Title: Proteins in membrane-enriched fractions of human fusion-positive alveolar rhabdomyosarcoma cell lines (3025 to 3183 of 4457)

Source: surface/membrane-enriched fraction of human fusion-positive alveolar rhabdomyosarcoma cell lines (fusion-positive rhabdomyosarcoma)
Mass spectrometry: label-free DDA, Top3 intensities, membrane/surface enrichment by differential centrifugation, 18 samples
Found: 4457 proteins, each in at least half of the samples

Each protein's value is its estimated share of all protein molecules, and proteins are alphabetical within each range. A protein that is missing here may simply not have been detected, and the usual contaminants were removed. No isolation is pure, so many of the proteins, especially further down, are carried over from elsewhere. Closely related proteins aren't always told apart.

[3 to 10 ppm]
gene	protein_name	usual_location
ACVR1	Activin receptor type-1	membrane
AGPAT2	1-acyl-sn-glycerol-3-phosphate acyltransferase beta	endoplasmic reticulum
AKAP9	A-kinase anchor protein 9	Golgi and cytoplasm
ARF6	ADP-ribosylation factor 6	cytoplasm and cytosol
ARRB1	Beta-arrestin-1	cytoplasm and nucleus
BCL2L12	Bcl-2-like protein 12	
CAND2	Cullin-associated NEDD8-dissociated protein 2	nucleus
CBX1	Chromobox protein homolog 1	nucleus
CCDC126	Coiled-coil domain-containing protein 126	secreted
CD151	CD151 antigen	cell membrane
CD320	CD320 antigen	cell membrane
CDK12	Cyclin-dependent kinase 12	nucleus
CDKN2AIP	CDKN2A-interacting protein	nucleus and nucleoplasm
CHEK1	Serine/threonine-protein kinase Chk1	nucleus and chromosome
COMMD9	COMM domain-containing protein 9	nucleus and cytoplasmic vesicle
COX7A2	Cytochrome c oxidase subunit 7A2, mitochondrial	mitochondrion
CRIP2	Cysteine-rich protein 2	
CSGALNACT2	Chondroitin sulfate N-acetylgalactosaminyltransferase 2	Golgi
CTNNA2	Catenin alpha-2	cell membrane and cytoplasm
CYSRT1	Cysteine-rich tail protein 1	cornified envelope
DCAF16	DDB1- and CUL4-associated factor 16	nucleus
DDR1	Epithelial discoidin domain-containing receptor 1	cell membrane and secreted
DDX49	Probable ATP-dependent RNA helicase DDX49	nucleus and nucleolus
DENND10/DENND10P1	DENN domain-containing protein 10	late endosome
DENR	Density-regulated protein	cytoplasm
DNAJC1	DnaJ homolog subfamily C member 1	endoplasmic reticulum and nucleus
DYNLL2	Dynein light chain 2, cytoplasmic	cytoplasm and cytoskeleton
EEFSEC	Selenocysteine-specific elongation factor	cytoplasm and nucleus
EFR3A	Protein EFR3 homolog A	cell membrane and cytoplasm
ELOC	Elongin-C	nucleus
EMSY	BRCA2-interacting transcriptional repressor EMSY	nucleus
ENPP4	Bis(5'-adenosyl)-triphosphatase ENPP4	cell membrane
FAM118B	Protein FAM118B	nucleus and cajal body
FAM83D	Protein FAM83D	cytoplasm and cytoskeleton
FAR2	Fatty acyl-CoA reductase 2	peroxisome
FDPS	Farnesyl pyrophosphate synthase	cytoplasm
FITM2	Acyl-coenzyme A diphosphatase FITM2	endoplasmic reticulum
GALNT10	Polypeptide N-acetylgalactosaminyltransferase 10	Golgi
GARS1	Glycine--tRNA ligase	cytoplasm and cell projection
GGH	Gamma-glutamyl hydrolase	secreted and extracellular space
GLYR1	Cytokine-like nuclear factor N-PAC	nucleus and chromosome
GNL3L	Guanine nucleotide-binding protein-like 3-like protein	nucleus and nucleolus
GORASP1	Golgi reassembly-stacking protein 1	Golgi and endoplasmic reticulum
GPATCH4	G patch domain-containing protein 4	
GPN1	GPN-loop GTPase 1	cytoplasm and nucleus
GTF2H3	General transcription factor IIH subunit 3	nucleus
GXYLT1	Glucoside xylosyltransferase 1	membrane
HAUS6	HAUS augmin-like complex subunit 6	cytoplasm and cytoskeleton
HDGFL2	Hepatoma-derived growth factor-related protein 2	nucleus and cytoplasm
HSP90AB4P	Putative heat shock protein HSP 90-beta 4	cytoplasm
HSPA4	Heat shock 70 kDa protein 4	cytoplasm
HSPE1	10 kDa heat shock protein, mitochondrial	mitochondrion
HTRA2	Serine protease HTRA2, mitochondrial	mitochondrion and endoplasmic reticulum
IFI16	Gamma-interferon-inducible protein 16	nucleus and cytoplasm
IFITM2	Interferon-induced transmembrane protein 2	cell membrane and lysosome
IFT56	Intraflagellar transport protein 56	cell projection and cilium
IQCB1	IQ calmodulin-binding motif-containing protein 1	cytoplasm and cytoskeleton
IRS1	Insulin receptor substrate 1	cytoplasm and nucleus
KHDRBS3	KH domain-containing, RNA-binding, signal transduction-associated protein 3	nucleus
KIF14	Kinesin-like protein KIF14	nucleus and cytoplasm
KIF23	Kinesin-like protein KIF23	nucleus and cytoplasm
KIF4A	Chromosome-associated kinesin KIF4A	nucleus and cytoplasm
KRT8	Keratin, type II cytoskeletal 8	cytoplasm and nucleus
LAMTOR3	Ragulator complex protein LAMTOR3	late endosome membrane
LTV1	Protein LTV1 homolog	cytoplasm
LYPLA2	Acyl-protein thioesterase 2	cytoplasm
MAPKAP1	Target of rapamycin complex 2 subunit MAPKAP1	cell membrane and endoplasmic reticulum
MARF1	Meiosis regulator and mRNA stability factor 1	peroxisome
MDH1	Malate dehydrogenase, cytoplasmic	cytoplasm and cytosol
MED23	Mediator of RNA polymerase II transcription subunit 23	nucleus
MED29	Mediator of RNA polymerase II transcription subunit 29	nucleus
MED6	Mediator of RNA polymerase II transcription subunit 6	nucleus
MICU1	Calcium uptake protein 1, mitochondrial	mitochondrion
MOCS3	Adenylyltransferase and sulfurtransferase MOCS3	cytoplasm and cytosol
MRPL37	Large ribosomal subunit protein mL37	mitochondrion
MRPL38	Large ribosomal subunit protein mL38	mitochondrion
MRPL41	Large ribosomal subunit protein mL41	mitochondrion
MRPS18A	Large ribosomal subunit protein mL66	mitochondrion
MTA3	Metastasis-associated protein MTA3	nucleus and cytoplasm
MTHFD1L	Monofunctional C1-tetrahydrofolate synthase, mitochondrial	mitochondrion
NECAP2	Adaptin ear-binding coat-associated protein 2	cytoplasmic vesicle and clathrin-coated vesicle membrane
NEURL4	Neuralized-like protein 4	cytoplasm and cytoskeleton
NIPA1	Magnesium transporter NIPA1	cell membrane and early endosome
NKIRAS2	NF-kappa-B inhibitor-interacting Ras-like protein 2	cytoplasm
NOM1	Nucleolar MIF4G domain-containing protein 1	nucleus and nucleolus
NRP2	Neuropilin-2	membrane and secreted
OCLN	Occludin	cell membrane and cell junction
OSBPL6	Oxysterol-binding protein-related protein 6	cytoplasm and cytosol
P3H3	Prolyl 3-hydroxylase 3	endoplasmic reticulum
PBX1	Pre-B-cell leukemia transcription factor 1	nucleus
PCBP4	Poly(rC)-binding protein 4	cytoplasm
PDE4DIP	Myomegalin	Golgi and cytoplasm
PDZD8	PDZ domain-containing protein 8	endoplasmic reticulum
PEX13	Peroxisomal membrane protein PEX13	peroxisome
PFKM	ATP-dependent 6-phosphofructokinase, muscle type	cytoplasm
PHF8	Histone lysine demethylase PHF8	nucleus and nucleolus
PLK1	Serine/threonine-protein kinase PLK1	nucleus and chromosome
PLOD3	Multifunctional procollagen lysine hydroxylase and glycosyltransferase LH3	rough endoplasmic reticulum and endoplasmic reticulum
POLR2J/POLR2J3/POLR2J2	DNA-directed RNA polymerase II subunit RPB11-a	nucleus
POP7	Ribonuclease P protein subunit p20	nucleus and nucleolus
PPP2R1B	Serine/threonine-protein phosphatase 2A 65 kDa regulatory subunit A beta isoform	
PPWD1	Peptidylprolyl isomerase domain and WD repeat-containing protein 1	nucleus
PRKAB1	5'-AMP-activated protein kinase subunit beta-1	
PRUNE1	Exopolyphosphatase PRUNE1	cytoplasm and nucleus
PTK2	Focal adhesion kinase 1	cell junction and focal adhesion
PTPRG	Receptor-type tyrosine-protein phosphatase gamma	membrane
RAB15	Ras-related protein Rab-15	cell membrane
RACGAP1	Rac GTPase-activating protein 1	nucleus and cytoplasm
RIPOR1	Rho family-interacting cell polarization regulator 1	cytoplasm and Golgi
RNF121	E3 ubiquitin ligase RNF121	endoplasmic reticulum
RUSF1	RUS family member 1	membrane
S100A8	Protein S100-A8	secreted and cytoplasm
S100A9	Protein S100-A9	secreted and cytoplasm
SAC3D1	SAC3 domain-containing protein 1	cytoplasm and cytoskeleton
SAMD4B	Protein Smaug homolog 2	cytoplasm and nucleus
SETD1A	Histone-lysine N-methyltransferase SETD1A	nucleus and chromosome
SMAD5	Mothers against decapentaplegic homolog 5	cytoplasm and nucleus
SMNDC1	Survival of motor neuron-related-splicing factor 30	nucleus and cajal body
SPC24	Kinetochore protein Spc24	nucleus and chromosome
SSX2IP	Afadin- and alpha-actinin-binding protein	cell junction and adherens junction
ST3GAL2	CMP-N-acetylneuraminate-beta-galactosamide-alpha-2,3-sialyltransferase 2	Golgi and secreted
STAM2	Signal transducing adapter molecule 2	cytoplasm and early endosome membrane
STAT1	Signal transducer and activator of transcription 1-alpha/beta	cytoplasm and nucleus
STK24	Serine/threonine-protein kinase 24	cytoplasm and nucleus
STRN4	Striatin-4	cytoplasm
STX11	Syntaxin-11	membrane and Golgi
STX17	Syntaxin-17	endoplasmic reticulum and smooth endoplasmic reticulum membrane
SUCLG1	Succinate--CoA ligase [ADP/GDP-forming] subunit alpha, mitochondrial	mitochondrion
SURF1	Surfeit locus protein 1	mitochondrion
SYNE2	Nesprin-2	nucleus and sarcoplasmic reticulum membrane
SYS1	Protein SYS1 homolog	Golgi
TACC1	Transforming acidic coiled-coil-containing protein 1	cytoplasm and nucleus
TENM3	Teneurin-3	cell membrane and cell projection
TMBIM6	Bax inhibitor 1	endoplasmic reticulum
TMEM104	Transmembrane protein 104	membrane
TMEM120B	Transmembrane protein 120B	nucleus
TMEM161A	Transmembrane protein 161A	membrane
TMEM256	Transmembrane protein 256	membrane
TMEM63A	Mechanosensitive cation channel TMEM63A	lysosome and early endosome membrane
TOMM5	Mitochondrial import receptor subunit TOM5 homolog	mitochondrion
TOR1B	Torsin-1B	endoplasmic reticulum and nucleus
TP53I11	Tumor protein p53-inducible protein 11	membrane
TPM4	Tropomyosin alpha-4 chain	cytoplasm and cytoskeleton
TRAPPC12	Trafficking protein particle complex subunit 12	endoplasmic reticulum and nucleus
TRIQK	Triple QxxK/R motif-containing protein	endoplasmic reticulum
TRMT10C	tRNA methyltransferase 10 homolog C	mitochondrion
TRPA1	Transient receptor potential cation channel subfamily A member 1	cell membrane
TRPT1	tRNA 2'-phosphotransferase 1	
TTF2	Transcription termination factor 2	cytoplasm and nucleus
TXLNG	Gamma-taxilin	nucleus and cytoplasm
UQCC1	Ubiquinol-cytochrome c reductase complex assembly factor 1	mitochondrion and cytoplasmic vesicle
UQCR10	Cytochrome b-c1 complex subunit 9	mitochondrion
URB2	Unhealthy ribosome biogenesis protein 2 homolog	nucleus and nucleolus
UTP14A	U3 small nucleolar RNA-associated protein 14 homolog A	nucleus and nucleolus
WASH3P/WASH2P/WASH6P/…	Putative WAS protein family homolog 3	early endosome and early endosome membrane
WDR26	WD repeat-containing protein 26	cytoplasm and nucleus
YTHDC1	YTH domain-containing protein 1	nucleus
ZBTB21	Zinc finger and BTB domain-containing protein 21	nucleus
ZDHHC18	Palmitoyltransferase ZDHHC18	Golgi